== Arabidopsis thaliana MPK2 (Mitogen-activated protein kinase 2) [Q39022] ==

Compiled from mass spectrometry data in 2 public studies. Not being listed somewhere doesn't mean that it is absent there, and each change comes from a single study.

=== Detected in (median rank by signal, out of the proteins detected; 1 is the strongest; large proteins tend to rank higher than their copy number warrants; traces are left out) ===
- seedling [#3900 of 6100 (1 study)]

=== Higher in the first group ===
- carbon starvation vs control with carbon, in atg5 knockout — Arabidopsis thaliana plants — 2× (n=4)
- nitrogen starvation vs control with nitrogen, in atg5 knockout — Arabidopsis thaliana plants — 3.1× (n=4)
- carbon starvation vs control with carbon, in atg8 nine-gene mutant — Arabidopsis thaliana plants — 2× (n=4)